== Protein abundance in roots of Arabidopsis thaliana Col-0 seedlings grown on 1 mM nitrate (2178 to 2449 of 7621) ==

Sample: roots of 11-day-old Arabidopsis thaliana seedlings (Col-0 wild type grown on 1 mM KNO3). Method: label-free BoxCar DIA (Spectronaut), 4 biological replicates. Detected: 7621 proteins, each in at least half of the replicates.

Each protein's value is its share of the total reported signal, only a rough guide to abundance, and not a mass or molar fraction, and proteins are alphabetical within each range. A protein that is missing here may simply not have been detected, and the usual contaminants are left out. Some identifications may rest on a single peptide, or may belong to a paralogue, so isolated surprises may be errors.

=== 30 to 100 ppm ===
gene name	accession	description
4CLL7	Q9M0X9	4-coumarate--CoA ligase-like 7
ABCA7	Q9STT5	ABC transporter A family member 7
ABCC5	Q7GB25	ABC transporter C family member 5
ABCG2	Q9ZUT0	ABC transporter G family member 2
ACA9	Q9LU41	Calcium-transporting ATPase 9, plasma membrane-type
ADT2	Q9SSE7	Arogenate dehydratase/prephenate dehydratase 2, chloroplastic
APA3	Q9XEC4	Aspartic proteinase A3
APS2	Q43870	ATP sulfurylase 2
APXS	Q42592	L-ascorbate peroxidase S, chloroplastic/mitochondrial
APY7	F4JSH1	Probable apyrase 7
ARP9	Q9LSW2	Actin-related protein 9
AT1G03110	AT1G03110	Transducin/WD40 repeat-like superfamily protein
At1g06690	Q94A68	Uncharacterized oxidoreductase At1g06690, chloroplastic
At1g10580	AT1G10580	Transducin/WD40 repeat-like superfamily protein
At1g14340	AT1G14340	RNA-binding (RRM/RBD/RNP motifs) family protein
At1g16560	AT1G16560	Per1-like family protein
At1g19110	AT1G19110	inter-alpha-trypsin inhibitor heavy chain-like protein
At1g24570	AT1G24570	transmembrane protein%2C putative (DUF707)
AT1G25260	AT1G25260	Ribosomal protein L10 family protein
At1g30890	AT1G30890	Integral membrane HRF1 family protein
At1g31160	AT1G31160	HISTIDINE TRIAD NUCLEOTIDE-BINDING 2
At1g33590	AT1G33590	Leucine-rich repeat (LRR) family protein
At1g35190	AT1G35190	2-oxoglutarate (2OG) and Fe(II)-dependent oxygenase superfamily protein
At1g43190	Q6ICX4	Polypyrimidine tract-binding protein homolog 3
At1g43910	Q9LP11	AAA-ATPase At1g43910
At1g48090	AT1G48090	calcium-dependent lipid-binding family protein
At1g48610	Q94AD1	Putative DNA-binding protein At1g48610
At1g50920	Q9C6I8	Nucleolar GTP-binding protein 1
At1g52420	AT1G52420	UDP-Glycosyltransferase superfamily protein
At1g63810	AT1G63810	nucleolar protein
At1g64880	AT1G64880	Ribosomal protein S5 family protein
At1g70190	AT1G70190	ribosomal protein L7/L12 domain-containing protein
At1g75220	Q9FRL3	Sugar transporter ERD6-like 6
At1g76740	AT1G76740	Uncharacterized protein
AT1G80620	AT1G80620	S15/NS1%2C RNA-binding protein
At2g05720	AT2G05720	Transducin/WD40 repeat-like superfamily protein
At2g07725	AT2G07725	Ribosomal L5P family protein
At2g15220	AT2G15220	Plant basic secretory protein (BSP) family protein
At2g18900	AT2G18900	Transducin/WD40 repeat-like superfamily protein
At2g25800	AT2G25800	elongation factor Ts (DUF810)
At2g28450	Q8L7S3	Zinc finger CCCH domain-containing protein 24
At2g37500	Q9ZUR7	Arginine biosynthesis bifunctional protein ArgJ, chloroplastic
At2g39300	AT2G39300	CAP-gly domain linker
AT2G45510	AT2G45510	cytochrome P450%2C family 704%2C subfamily A%2C polypeptide 2
At2g47640	AT2G47640	Small nuclear ribonucleoprotein family protein
At3g01130	AT3G01130	ATP synthase E chain
At3g05280	AT3G05280	Integral membrane Yip1 family protein
At3g07460	AT3G07460	transmembrane protein%2C putative (Protein of unknown function%2C DUF538)
AT3G14900	AT3G14900	hypothetical protein
At3g15180	AT3G15180	ARM repeat superfamily protein
At3g15410	AT3G15410	Leucine-rich repeat (LRR) family protein
At3g19240	AT3G19240	Vacuolar import/degradation%2C Vid27-related protein
At3g19340	AT3G19340	aminopeptidase (DUF3754)
At3g19990	AT3G19990	E3 ubiquitin-protein ligase
At3g20100	AT3G20100	cytochrome P450%2C family 705%2C subfamily A%2C polypeptide 19
At3g20800	AT3G20800	Cell differentiation%2C Rcd1-like protein
At3g23180	AT3G23180	HR-like lesion-inducing protein-like protein
At3g25290	Q9LSE7	Cytochrome b561 and DOMON domain-containing protein At3g25290
At3g26100	AT3G26100	Regulator of chromosome condensation (RCC1) family protein
At3g26560	Q38953	Probable pre-mRNA-splicing factor ATP-dependent RNA helicase DEAH5
At3g27390	Q8GUM4	Uncharacterized membrane protein At3g27390
At3g45525	AT3G45525	RING/U-box protein with C6HC-type zinc finger protein
At3g46450	AT3G46450	SEC14 cytosolic factor family protein / phosphoglyceride transfer family protein
At3g51270	AT3G51270	protein serine/threonine kinase
AT3G51610	AT3G51610	ATP-dependent helicase/deoxyribonuclease subunit B
At3g51730	AT3G51730	saposin B domain-containing protein
AT3G52660	AT3G52660	RNA-binding (RRM/RBD/RNP motifs) family protein
AT3G53330	AT3G53330	plastocyanin-like domain-containing protein
At3g55020	AT3G55020	Ypt/Rab-GAP domain of gyp1p superfamily protein
At3g60910	AT3G60910	S-adenosyl-L-methionine-dependent methyltransferases superfamily protein
At3g62920	AT3G62920	zinc metalloproteinase aureolysin
At3g63260	AT3G63260	Protein kinase superfamily protein
At4g09580	Q8L586	Uncharacterized membrane protein At4g09580
At4g09670	Q9SZ83	Uncharacterized oxidoreductase At4g09670
At4g10430	AT4G10430	TMPIT-like protein
At4g11860	AT4G11860	FAM63A-like protein (DUF544)
At4g15640	AT4G15640	adenylyl cyclase
AT4G17140	AT4G17140	pleckstrin homology (PH) domain-containing protein
At4g17550	O23596	Putative glycerol-3-phosphate transporter 4
At4g35360	AT4G35360	pantothenate kinase
At4g39280	Q9T034	Phenylalanine--tRNA ligase alpha subunit, cytoplasmic
At5g02230	AT5G02230	Haloacid dehalogenase-like hydrolase (HAD) superfamily protein
At5g02280	AT5G02280	SNARE-like superfamily protein
At5g04885	AT5G04885	Glycosyl hydrolase family protein
At5g06360	AT5G06360	Ribosomal protein S8e family protein
At5g10600	AT5G10600	cytochrome P450%2C family 81%2C subfamily K%2C polypeptide 2
At5g10770	Q8S9J6	Aspartyl protease family protein At5g10770
At5g13260	AT5G13260	myosin
At5g13360	AT5G13360	Auxin-responsive GH3 family protein
At5g14790	AT5G14790	ARM repeat superfamily protein
AT5G16280	AT5G16280	Tetratricopeptide repeat (TPR)-like superfamily protein
At5g17530	AT5G17530	phosphoglucosamine mutase family protein
At5g25070	AT5G25070	neurofilament light protein
At5g27670	Q94F49	Probable histone H2A.5
At5g27820	AT5G27820	Ribosomal L18p/L5e family protein
At5g44290	AT5G44290	Protein kinase superfamily protein
At5g44320	AT5G44320	Eukaryotic translation initiation factor 3 subunit 7 (eIF-3)
At5g47890	Q9FIJ2	NADH dehydrogenase [ubiquinone] 1 alpha subcomplex subunit 2
At5g49980	Q9LTX2	Transport inhibitor response 1-like protein
At5g55140	AT5G55140	ribosomal protein L30 family protein
At5g64430	AT5G64430	Octicosapeptide/Phox/Bem1p family protein
AT5G66200	AT5G66200	armadillo repeat only 2
ATG8A	Q8LEM4	Autophagy-related protein 8a
ATR1	Q9SB48	NADPH--cytochrome P450 reductase 1
AUX1	Q96247	Auxin transporter protein 1
AXR4	Q9FZ33	Protein AUXIN RESPONSE 4
BGAL3	Q9SCV9	Beta-galactosidase 3
BOP1	F4IH25	Ribosome biogenesis protein BOP1 homolog
BRN1	Q8LFS6	RNA-binding protein BRN1
BSK6	Q9M324	Serine/threonine-protein kinase BSK6
BSL1	Q8L7U5	Serine/threonine-protein phosphatase BSL1
BZIP30	Q9SIG8	bZIP transcription factor 30
CAR11	Q9FIK8	Protein C2-DOMAIN ABA-RELATED 11
CAT9	Q9C5D6	Cationic amino acid transporter 9, chloroplastic
CATHB3	Q94K85	Cathepsin B-like protease 3
CBSDUF1	Q67XQ0	DUF21 domain-containing protein At4g14240
CEQORH	Q9SV68	Chloroplast envelope quinone oxidoreductase homolog
CHI-B	P19171	Basic endochitinase B
CLC-A	P92941	Chloride channel protein CLC-a
CLMP1	O48802	Protein CLMP1
CLPP4	Q94B60	ATP-dependent Clp protease proteolytic subunit 4, chloroplastic
CLPR2	Q9XJ36	ATP-dependent Clp protease proteolytic subunit-related protein 2, chloroplastic
COG3	F4HQ84	Conserved oligomeric Golgi complex subunit 3
CPK32	Q6NLQ6	Calcium-dependent protein kinase 32
CPN60B3	C0Z361	Chaperonin 60 subunit beta 3, chloroplastic
CSLA9	Q9LZR3	Glucomannan 4-beta-mannosyltransferase 9
CSU1	Q9SY88	E3 ubiquitin-protein ligase CSU1
CSY3	Q9SJH7	Citrate synthase 3, peroxisomal
CUL1	Q94AH6	Cullin-1
CYOP	Q949P2	Probable cytosolic oligopeptidase A
CYP71A20	Q9T0K2	Cytochrome P450 71A20
CYP79B2	O81346	Tryptophan N-monooxygenase 1
CYP81F2	Q9LVD6	Cytochrome P450 81F2
DABB1	Q9SYD8	Stress-response A/B barrel domain-containing protein DABB1
DDB1B	O49552	DNA damage-binding protein 1b
DIR1	Q9FIG6	Dirigent protein 1
DJ1D	Q9M8R4	Protein DJ-1 homolog D
DXR	Q9XFS9	1-deoxy-D-xylulose 5-phosphate reductoisomerase, chloroplastic
EDS1	Q9SU72	Protein EDS1
ELM1	Q93YN4	Mitochondrial fission protein ELM1
ENODL13	Q8LC95	Early nodulin-like protein 13
ERD3	Q94II3	Probable methyltransferase PMT21
EXO84B	Q9LTB0	Exocyst complex component EXO84B
FAB1D	Q9XID0	Putative 1-phosphatidylinositol-3-phosphate 5-kinase FAB1D
FATA	Q42561	Oleoyl-acyl carrier protein thioesterase 1, chloroplastic
FKBP12	Q8LGG0	Peptidyl-prolyl cis-trans isomerase FKBP12
FLS5	Q9FFQ4	Probable flavonol synthase 5
FREE1	Q9ASS2	Protein FREE1
FTA	Q9LX33	Protein farnesyltransferase/geranylgeranyltransferase type-1 subunit alpha
FTRA2	Q8LBP6	Ferredoxin-thioredoxin reductase subunit A2, chloroplastic
GAMMACA3	Q94AU7	Gamma carbonic anhydrase 3, mitochondrial
GDI1	Q9SFC6	Rho GDP-dissociation inhibitor 1
GET3C	Q5XF80	ATPase GET3C
GGT1	Q8VYW6	Glutathione hydrolase 1
GH3.6	Q9LSQ4	Indole-3-acetic acid-amido synthetase GH3.6
GNTI	Q9XGM8	Alpha-1,3-mannosyl-glycoprotein 2-beta-N-acetylglucosaminyltransferase
GSTF3	Q9SLM6	Glutathione S-transferase F3
GSTL3	Q9LZ06	Glutathione S-transferase L3
HAC1	Q8RUD6	Protein HIGH ARSENIC CONTENT 1, mitochondrial
HMT-2	Q9M1W4	Homocysteine S-methyltransferase 2
HP30-1	Q9SCK3	Chloroplastic import inner membrane translocase subunit HP30-1
HXK1	Q42525	Hexokinase-1
IBR3	Q8RWZ3	Probable acyl-CoA dehydrogenase IBR3
IGMT4	Q9LPU8	Indole glucosinolate O-methyltransferase 4
ILL4	O04373	IAA-amino acid hydrolase ILR1-like 4
IMK3	C0LGP9	Probable leucine-rich repeat receptor-like protein kinase IMK3
IPSP	F4KI56	Metal-independent phosphoserine phosphatase
IQD29	A0A1P8B0B7	Protein IQ-DOMAIN 29
IQD9	Q0WNP8	Protein IQ-DOMAIN 9
KDSA1	Q9AV97	2-dehydro-3-deoxyphosphooctonate aldolase 1
KDSA2	Q6NQL4	2-dehydro-3-deoxyphosphooctonate aldolase 2
KEA2	O65272	K(+) efflux antiporter 2, chloroplastic
KINB2	Q9SCY5	SNF1-related protein kinase regulatory subunit beta-2
KTI12	Q9LMH0	Protein KTI12 homolog
LAC5	Q9SIY8	Laccase-5
LAP3	Q8RX72	Leucine aminopeptidase 3, chloroplastic
LCB1	Q94IB8	Long chain base biosynthesis protein 1
LCMT1	Q8VY08	Leucine carboxyl methyltransferase 1 homolog
LON1	P93655	Lon protease homolog 1, mitochondrial
LPR2	Q949X9	Multicopper oxidase LPR2
LSG1-1	Q9SHS8	GTPase LSG1-1
MAP2B	Q56Y85	Methionine aminopeptidase 2B
MIP3	F4IP69	Sec1 family domain-containing protein MIP3
MNS1	Q9C512	Mannosyl-oligosaccharide 1,2-alpha-mannosidase MNS1
MRF2	O80548	MA3 DOMAIN-CONTAINING TRANSLATION REGULATORY FACTOR 2
MRSA2	Q9LY15	Peptide methionine sulfoxide reductase A2
MSR1	Q9LU40	Protein MANNAN SYNTHESIS-RELATED 1
NCBP	Q9FK59	Eukaryotic translation initiation factor NCBP
NDA1	Q8GWA1	Internal alternative NAD(P)H-ubiquinone oxidoreductase A1, mitochondrial
NDPK2	O64903	Nucleoside diphosphate kinase II, chloroplastic
NHL13	Q9ZVD2	NDR1/HIN1-like protein 13
NPF5.16	Q9SK96	Protein NRT1/ PTR FAMILY 5.16
NRPB1	P18616	DNA-directed RNA polymerase II subunit RPB1
NRT2.1	O82811	High-affinity nitrate transporter 2.1
NUA	A4GSN8	Nuclear-pore anchor
NUDT15	Q8GYB1	Nudix hydrolase 15, mitochondrial
OFP12	F4I8R6	Transcription repressor OFP12
OFUT5	Q84WU0	O-fucosyltransferase 5
OSCA1.2	Q5XEZ5	Hyperosmolality-gated Ca2+ permeable channel 1.2
OTU1	Q8LG98	OVARIAN TUMOR DOMAIN-containing deubiquitinating enzyme 1
PAF2	O23712	Proteasome subunit alpha type-1-B
PAHX	Q9ZVF6	Phytanoyl-CoA dioxygenase
PAP12	Q38924	Fe(3+)-Zn(2+) purple acid phosphatase 12
PBC2	O81153	Proteasome subunit beta type-3-B
PDC1	O82647	Pyruvate decarboxylase 1
PER12	Q96520	Peroxidase 12
PER21	Q42580	Peroxidase 21
PER72	Q9FJZ9	Peroxidase 72
PFD4	Q9M4B5	Prefoldin subunit 4
PGK1	Q9LD57	Phosphoglycerate kinase 1, chloroplastic
PGL4	Q9FIN1	Probable 6-phosphogluconolactonase 4
PK	Q8W1X2	Pyridoxal kinase
PP2A4	P48578	Serine/threonine-protein phosphatase PP2A-4 catalytic subunit
PRMT14	A3KPF2	Probable histone-arginine methyltransferase 1.4
PRR2	Q9SVP6	Pinoresinol reductase 2
PTEN2A	Q9LT75	Phosphatidylinositol 3,4,5-trisphosphate 3-phosphatase and protein-tyrosine-phosphatase PTEN2A
PTST	F4KFB3	Protein PTST homolog 3, chloroplastic
PVA13	Q84WW5	Vesicle-associated protein 1-3
PWP2	Q8VYZ5	Periodic tryptophan protein 2
PYRB	P49077	Aspartate carbamoyltransferase, chloroplastic
QCR6-1	Q0WWE3	Cytochrome b-c1 complex subunit 6-1, mitochondrial
RABG3F	Q9LS94	Ras-related protein RABG3f
RAD23A	Q84L32	Probable ubiquitin receptor RAD23a
RAD52-2	Q9FIJ4	DNA repair RAD52-like protein 2, chloroplastic
RAN4	Q9FLQ3	GTP-binding nuclear protein Ran-4
RANGAP2	Q9M651	RAN GTPase-activating protein 2
RBL18	Q8RXQ2	Rhomboid-like protein 18
RICE2	Q9FNG3	Protein RISC-INTERACTING CLEARING 3'-5' EXORIBONUCLEASE 2
ROSY1	Q9AST8	MD-2-related lipid-recognition protein ROSY1
RPL18C	Q940B0	Large ribosomal subunit protein eL18x
RPL35A	Q9SF53	Large ribosomal subunit protein uL29z
RPL36A	O80929	Large ribosomal subunit protein eL36z
RPN1B	Q6XJG8	26S proteasome non-ATPase regulatory subunit 2 homolog B
RPP2B	Q9SLF7	Large ribosomal subunit protein P2y
RPS15D	Q9FY64	Small ribosomal subunit protein uS19x
RPS19	P39697	Small ribosomal subunit protein uS19m
RTNLB14	A2RVT6	Reticulon-like protein B14
RTNLB6	Q6DBN4	Reticulon-like protein B6
SAD2	F4IRR2	Importin beta-like SAD2
SAT3	Q39218	Serine acetyltransferase 3, mitochondrial
SBP1	O23264	Selenium-binding protein 1
SCC3	O82265	Sister-chromatid cohesion protein 3
SDHAF2	Q9FI44	Succinate dehydrogenase assembly factor 2, mitochondrial
SEC24C	Q9M081	Protein transport protein SEC24 C
SLP2	Q944L7	Shewanella-like protein phosphatase 2
SMD1B	Q9SY09	Small nuclear ribonucleoprotein SmD1b
SNX1	Q9FG38	Sorting nexin 1
SPT16	O82491	FACT complex subunit SPT16
SRK2D	Q39192	Serine/threonine-protein kinase SRK2D
SUGTL4	Q9SCW7	Sugar transporter ERD6-like 1
TIC22	Q9SZB2	Protein TIC 22, chloroplastic
TIF3C1	O49160	Eukaryotic translation initiation factor 3 subunit C
TIF3H1	Q9C5Z2	Eukaryotic translation initiation factor 3 subunit H
TMK4	Q9LK43	Receptor-like kinase TMK4
TOC132	Q9SLF3	Translocase of chloroplast 132, chloroplastic
TOM7-1	Q9ASY8	Mitochondrial import receptor subunit TOM7-1
TOPP2	P48482	Serine/threonine-protein phosphatase PP1 isozyme 2
TRX5	Q39241	Thioredoxin H5
TUBB7	P29515	Tubulin beta-7 chain
TULP2	Q8GVE5	Tubby-like F-box protein 2
UBP13	Q84WU2	Ubiquitin C-terminal hydrolase 13
UGT73B1	Q8VZE9	UDP-glycosyltransferase 73B1
UGT80A2	Q9M8Z7	Sterol 3-beta-glucosyltransferase UGT80A2
UVR8	Q9FN03	Ultraviolet-B receptor UVR8
VAC14	Q9ZU97	Protein VAC14 homolog
VHA-G1	O82628	V-type proton ATPase subunit G1
VIP2	Q9FPW4	Probable NOT transcription complex subunit VIP2
VIP4	Q9FNQ0	Protein LEO1 homolog
VPS39	Q8L5Y0	Vacuolar sorting protein 39
VPS53	Q0WQF4	Vacuolar protein sorting-associated protein 53 A
VTI11	Q9SEL6	Vesicle transport v-SNARE 11
VTI12	Q9SEL5	Vesicle transport v-SNARE 12